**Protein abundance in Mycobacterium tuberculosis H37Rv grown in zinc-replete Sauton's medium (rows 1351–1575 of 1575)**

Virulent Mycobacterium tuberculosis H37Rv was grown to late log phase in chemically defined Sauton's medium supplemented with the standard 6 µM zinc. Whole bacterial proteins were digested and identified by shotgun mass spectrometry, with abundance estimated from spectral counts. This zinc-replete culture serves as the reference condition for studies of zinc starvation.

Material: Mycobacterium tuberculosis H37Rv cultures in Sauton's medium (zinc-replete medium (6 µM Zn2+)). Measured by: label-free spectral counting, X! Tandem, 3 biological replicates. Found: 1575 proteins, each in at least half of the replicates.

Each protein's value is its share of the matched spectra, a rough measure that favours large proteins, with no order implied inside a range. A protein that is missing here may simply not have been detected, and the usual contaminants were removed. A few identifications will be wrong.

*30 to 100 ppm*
Biotin-dependent 3-methylcrotonyl-coenzyme A carboxylase alpha1 subunit (accA1) [P9WPQ3]; Biotin-dependent 3-methylcrotonyl-coenzyme A carboxylase beta1 subunit (accD1) [I6YDK7]; Acetate kinase (ackA) [P9WQH1]; Acetyl-coenzyme A synthetase (acsA) [P9WQD1]; Adenosine deaminase (add) [P63907]; AL123456.3_prot_CCP43230.1_219; AL123456.3_prot_CCP44924.1_937; AL123456.3_prot_CCP45431.1_1240; AL123456.3_prot_CCP45717.1_1428; Probable bifunctional transcriptional activator/DNA repair enzyme AlkA (alkA) [P9WJW3]; HTH-type transcriptional regulator AlkX (alkX) [O05892]; Possible N-acyl-L-amino acid amidohydrolase AmiA1 (N-acyl-L-amino acid aminohydrolase) (amiA1) [L7N663].
Putative amidase AmiB2 (amiB2) [P9WQ97]; Arginine biosynthesis bifunctional protein ArgJ (argJ) [P9WPZ3]; Probable shikimate 5-dehydrogenase AroE (5-dehydroshikimate reductase) (aroE) [I6Y120]; Probable arylsulfatase AtsB (Aryl-sulfate sulphohydrolase) (Sulfatase) (atsB) [O65931]; Transcriptional regulator BlaI (blaI) [P9WMJ5]; Biotin synthase auxiliary protein (bsaP) [P9WLT7]; Carboxylic acid reductase (car) [Q50631]; L-cysteine desulfhydrase Cds1 (cds1) [O69652]; SL1278 acyltransferase Chp1 (chp1) [O07801]; Cobalamin biosynthesis protein CobN (cobN) [O53498]; Magnesium transport protein CorA (corA) [O50455]; Probable carboxylesterase Culp3 (cut3) [P9WP39].
N-acetylmuramoyl-L-alanine amidase CwlM (cwlM) [L7N653]; Putative cytochrome P450 126 (cyp126) [P9WPN9]; Putative cytochrome P450 141 (cyp141) [P9WPL7]; D-alanyl-D-alanine carboxypeptidase DacB1 (dacB1) [O53380]; D-amino-acid oxidase (dao) [P9WP27]; DNA ADP-ribosyl transferase (darT) [O53604]; Probable doxorubicin resistance ABC transporter permease protein DrrC (drrC) [P9WG21]; Probable tRNA-dihydrouridine synthase (dus) [P9WNS7]; ESX-5 secretion system protein EccA5 (eccA5) [P9WPI1]; ESX-3 secretion system protein EccE3 (eccE3) [P9WJE5]; Probable enoyl-CoA hydratase EchA10 (Enoyl hydrase) (Unsaturated acyl-CoA hydratase) (Crotonase) (echA10) [O06542]; Glutamate--cysteine ligase EgtA (egtA) [P9WPK7].
Gamma-glutamyl-hercynylcysteine sulfoxide hydrolase (egtC) [O69670]; Epoxide hydrolase B (ephB) [I6YC03]; ESX-1 secretion-associated protein EspD (espD) [P9WJD5]; HTH-type transcriptional regulator EthR (ethR) [P9WMC1]; Medium/long-chain-fatty-acid--CoA ligase FadD17 (fadD1) [P72007]; Long-chain-fatty-acid--AMP ligase FadD23 (fadD23) [P9WQ47]; Long-chain-fatty-acid--AMP ligase FadD26 (fadD26) [P9WQ43]; Broad-specificity linear acyl-CoA dehydrogenase FadE5 (fadE15) [O53158]; Acyl-CoA dehydrogenase FadE26 (fadE26) [I6YCA3]; Acyl-CoA dehydrogenase FadE27 (fadE27) [I6Y3Q0]; Broad-specificity linear acyl-CoA dehydrogenase FadE5 (fadE5) [O53666]; Probable acyl-CoA dehydrogenase FadE8 (fadE8) [I6X9J0].
Alpha-methylacyl-CoA racemase (far) [I6Y8Y0]; Phosphoenolpyruvate guanylyltransferase (fbiD) [P9WP83]; Probable ferredoxin/ferredoxin--NADP reductase (fprB) [P9WJI1]; Probable glycine dehydrogenase (decarboxylating) (gcvP) [P9WN53]; Galactofuranosyltransferase GlfT1 (glfT1) [P9WMX3]; Glutamate synthase [NADPH] large chain (gltB) [P96218]; Glucosyl-3-phosphoglycerate synthase (gpgS) [P9WMW9]; Glycerol-3-phosphate dehydrogenase [NAD(P)+] 2 (gpsA2) [P9WN77]; Porphobilinogen deaminase (hemC) [P9WMP3]; Putative antitoxin HigA2 (higA2) [O53467]; Imidazole glycerol phosphate synthase subunit HisH (hisH) [P9WMM1]; Probable hydratase (hsaE) [I6XHH5].
Probable heat shock protein transcriptional repressor HspR (MerR family) (hspR) [O06302]; IscS-like cysteine desulfurase (iscS) [P9WQ71]; Leucine--tRNA ligase (leuS) [P9WFV1]; DNA ligase C (ligC) [L0TDE1]; Multifunctional non-homologous end joining DNA repair protein LigD (ligD) [P9WNV3]; Probable lipase/esterase LipG (lipG) [P96935]; Probable esterase/lipase LipP (lipP) [O53190]; Probable lipoprotein LppI (lppI) [O53489]; Putative lipoprotein LppP (lppP) [P9WK69]; Trehalose-binding lipoprotein LpqY (lpqY) [P9WGU9]; Possible lipoprotein LprC (lprC) [O86337]; L,D-transpeptidase 5 (lprQ) [P9WKV3].
Antitoxin MazE6 (mazE6) [P9WJ87]; Endoribonuclease MazF6 (mazF6) [P9WII3]; Endoribonuclease MazF9 (mazF9) [P71650]; Mce-family protein Mce4A (mce4A) [I6YC99]; Probable 2-succinylbenzoate--CoA ligase (menE) [P9WQ39]; Methionine synthase (metH) [O33259]; Transcription-repair-coupling factor (mfd) [P9WMQ5]; Endolytic murein transglycosylase (mltG) [I6XEK6]; Methoxy mycolic acid synthase MmaA3 (mmaA3) [P0CH91]; UDP-N-acetylmuramoyl-tripeptide--D-alanyl-D-alanine ligase (murF) [P9WJL1]; Probable methylmalonyl-CoA mutase small subunit (mutA) [P9WJK7]; Probable methylmalonyl-CoA mutase large subunit (mutB) [P9WJK5].
Adenine DNA glycosylase (mutY) [P9WQ09]; L-aspartate oxidase (nadB) [P9WJJ9]; Arylamine N-acetyltransferase (nat) [P9WJI5]; HTH-type transcriptional regulator NmtR (nmtR) [O69711]; Bifunctional oligoribonuclease and PAP phosphatase NrnA (nrnA) [P71615]; Oligoribonuclease (orn) [P9WIU1]; Pup--protein ligase (pafA) [P9WNU7]; aldehyde dehydrogenase (NAD(+)) (pcd) [L7N650]; Pyrrolidone-carboxylate peptidase (pcp) [P9WIJ5]; PE-PGRS family protein PE25 (PE25) [I6X486]; Serine/threonine-protein kinase PknE (pknE) [P9WI77]; Mycoketide-CoA synthase (pks12) [I6XD69].
PPE family protein PPE4 (PPE4) [P9WI43]; PPE40 [AL123456.3_prot_CCP45144.1_1056]; GDP-polyphosphate phosphotransferase (ppk2) [O05877]; Bifunctional apolipoprotein N-acyltransferase/polyprenol monophosphomannose synthase (ppm1) [O53493]; Phenolphthiocerol/phthiocerol polyketide synthase subunit E (ppsE) [P9WQE1]; 4'-phosphopantetheinyl transferase PptT (pptT) [O33336]; Phosphate acetyltransferase (pta) [P9WHP1]; Peptidyl-tRNA hydrolase (pth) [P9WHN7]; Phosphoribosylglycinamide formyltransferase 2 (purT) [P95197]; Orotidine 5'-phosphate decarboxylase (pyrF) [P9WIU3]; Toxin RelE (relE) [O50461]; Ribonuclease E (rne) [P71905].
Resuscitation-promoting factor RpfC (rpfC) [O07747]; Large ribosomal subunit protein uL30 (rpmD) [P9WHA3]; Ribosomal RNA small subunit methyltransferase H (rsmH) [P9WJP1]; Uncharacterized HTH-type transcriptional regulator Rv0023 (Rv0023) [P9WMI3]; Conserved protein (Rv0047c) [P71704]; Conserved protein (Rv0052) [I6Y6S3]; GCN5-related N-acetyltransferase (Rv0133) [P96810]; Possible transcriptional regulatory protein (Rv0135c) [P96812]; Putative S-adenosyl-L-methionine-dependent methyltransferase Rv0145 (Rv0145) [P9WFJ1]; Possible quinone oxidoreductase (NADPH:quinone oxidoreductase) (Zeta-crystallin) (Rv0149) [P96826]; Probable conserved Mce associated membrane protein (Rv0175) [O07419]; TIGR04338 family metallohydrolase (Rv0185) [O07429].
Conserved protein (Rv0274) [O53680]; Possible dehydrogenase/reductase (Rv0331) [O07255]; Conserved protein (Rv0332) [O07256]; Probable iron-sulfur-binding reductase (Rv0338c) [O33268]; Conserved protein (Rv0340) [O33270]; Conserved protein (Rv0530A) [V5QPR5]; Possible conserved membrane protein (Rv0538) [O06404]; Glycosyltransferase involved in cell wall biogenesis (Rv0540) [O06406]; Uncharacterized protein Rv0628c (Rv0628c) [P9WKS7]; Uncharacterized protein Rv0647c (Rv0647c) [P9WQI1]; Possible transcriptional regulatory protein (Rv0744c) [O53807]; Putative S-adenosyl-L-methionine-dependent methyltransferase Rv0830 (Rv0830) [P9WFI3].
Antitoxin Rv0909 (Rv0909) [P9WJ07]; Uncharacterized protein Rv0968 (Rv0968) [P9WKL9]; Acetyltransferase Pat (Rv0998) [O05581]; Possible conserved membrane protein (Rv1024) [P96376]; PNPLA domain-containing protein (Rv1062) [O53410]; Uncharacterized NTE family protein Rv1063c (Rv1063c) [P9WIY9]; Conserved protein (Rv1084) [O53432]; Conserved ala-, pro-rich protein (Rv1157c) [O06555]; Probable transcriptional regulatory protein (Rv1167c) [O50423]; Helicase ATP-binding domain-containing protein (Rv1179c) [O50435]; Multidrug efflux system ATP-binding protein Rv1218c (Rv1218c) [O86311]; Putative HTH-type transcriptional regulator Rv1287 (Rv1287) [P9WME3].
Conserved protein (Rv1322A) [L7N6B1]; Uncharacterized protein Rv1339 (Rv1339) [P9WGC1]; Putative methyltransferase Rv1407 (Rv1407) [P9WGX3]; SnoaL-like domain-containing protein (Rv1439c) [O06820]; HTH-type transcriptional repressor Rv1474c (Rv1474c) [O53165]; Uncharacterized protein (Rv1535) [O06180]; Probable conserved transmembrane protein (Rv1707) [O33206]; Conserved protein (Rv1767) [O06800]; Uncharacterized HTH-type transcriptional regulator Rv1828 (Rv1828) [P9WME7]; Uncharacterized oxidoreductase Rv2073c (Rv2073c) [P9WGR3]; Uncharacterized protein Rv2083 (Rv2083) [P9WLK3]; Conserved protein (Rv2134c) [O06241].
Probable conserved proline rich membrane protein (Rv2164c) [O06213]; Uncharacterized protein Rv2212 (Rv2212) [P9WMU7]; Bifunctional protein Rv2228c (Rv2228c) [P9WLH5]; Secreted protein (Rv2253) [O53527]; HTH-type transcriptional regulator Rv2324 (Rv2324) [P71888]; Uncharacterized protein (Rv2342) [P95238]; AAA+ ATPase domain-containing protein (Rv2426c) [P71922]; Uncharacterized protein Rv2569c (Rv2569c) [P9WL93]; Uncharacterized protein Rv2597 (Rv2597) [P9WL73]; Conserved protein (Rv2704) [I6YA21]; DUF3046 domain-containing protein (Rv2738c) [I6YA47]; Uncharacterized oxidoreductase Rv2750 (Rv2750) [P9WGS5].
DUF1778 domain-containing protein (Rv2803) [I6XFC2]; DUF1802 family protein (Rv2825c) [P71627]; Probable short-chain type dehydrogenase/reductase (Rv2857c) [I6Y1W3]; Methyltransferase type 12 domain-containing protein (Rv2954c) [I6X5U4]; Conserved protein (Rv2955c) [P95137]; DUF4333 domain-containing protein (Rv3033) [I6YAY5]; Baeyer-Villiger monooxygenase (Rv3049c) [I6Y2E2]; Probable transcriptional regulatory protein (Probably AsnC-family) (Rv3050c) [I6XG13]; Methyltransferase domain-containing protein (Rv3120) [O05796]; Possible dioxygenase (Rv3161c) [O53311]; Probable mycobacterial cidal antitoxin Rv3188 (Rv3188) [O53334]; Conserved protein (Rv3218) [O05848].
Conserved protein (Rv3231c) [O05876]; Uncharacterized protein (Rv3243c) [O05888]; Possible methyltransferase (Rv3322c) [L7N687]; histidine kinase (Rv3365c) [Q93IG6]; N-acetylmuramoyl-L-alanine amidase domain-containing protein (Rv3594) [I6Y3Z2]; Probable conserved transmembrane protein rich in alanine and arginine and proline (Rv3604c) [O06278]; Uncharacterized protein (Rv3613c) [O06270]; Possible transferase (Possibly glycosyltransferase) (Rv3631) [O06376]; Probable phosphatase Rv3661 (Rv3661) [P9WGJ1]; Probable conserved membrane protein (Rv3690) [O69658]; Uncharacterized membrane protein Rv3691 (Rv3691) [O69659]; Possible conserved membrane protein (Rv3695) [O69663].
Conserved protein (Rv3705c) [I6XI06]; DUF4185 domain-containing protein (Rv3707c) [I6Y4C4]; Delta(24)-sterol reductase (Rv3719) [O69686]; Conserved protein (Rv3732) [O69699]; Protein Rv3753c (Rv3753c) [O69720]; Decaprenylphosphoryl-5-phosphoribose phosphatase (Rv3807c) [P9WI53]; Putative Rieske 2Fe-2S iron-sulfur protein Rv3818 (Rv3818) [P9WH21]; Putative oxidoreductase SadH (sadH) [P9WGP9]; Protein translocase subunit SecF (secF) [P9WGN9]; Phosphoserine phosphatase SerB2 (serB2) [O53289]; ECF RNA polymerase sigma factor SigJ (sigJ) [L0TCG5]; ECF RNA polymerase sigma factor SigK (sigK) [P9WGH7].
HTH-type transcriptional repressor SmtB (smtB) [P9WMI5]; Probable transcriptional regulatory protein TcrX (tcrX) [O69730]; Probable sensor histidine kinase TcrY (tcrY) [O69729]; Hydroxymethylpyrimidine/phosphomethylpyrimidine kinase (thiD) [P9WG77]; glycine oxidase (thiO) [P96261]; DNA topoisomerase 1 (topA) [P9WG49]; Anthranilate synthase component 1 (trpE) [P9WFX3]; tRNA pseudouridine synthase B (truB) [P9WHP7]; tRNA N6-adenosine threonylcarbamoyltransferase (tsaD) [P9WHT7]; Large ribosomal subunit assembly factor BipA (typA) [O06563]; Urease subunit alpha (ureC) [P9WFF1]; vapB17 [AL123456.3_prot_CCP45320.1_1418].
Antitoxin VapB26 (vapB26) [O53778]; Antitoxin VapB28 (vapB28) [P9WJ39]; Antitoxin VapB3 (vapB3) [P9WJ59]; Antitoxin VapB4 (vapB4) [P9WF21]; Antitoxin VapB41 (vapB41) [P9WJ21]; Putative antitoxin VapB44 (vapB44) [P9WJ17]; Ribonuclease VapC47 (vapC47) [P9WF49]; Exodeoxyribonuclease 7 small subunit (xseB) [P9WF29]; Possible D-xylulose kinase XylB (Xylulokinase) (Xylulose kinase) (xylB) [I6Y4K0].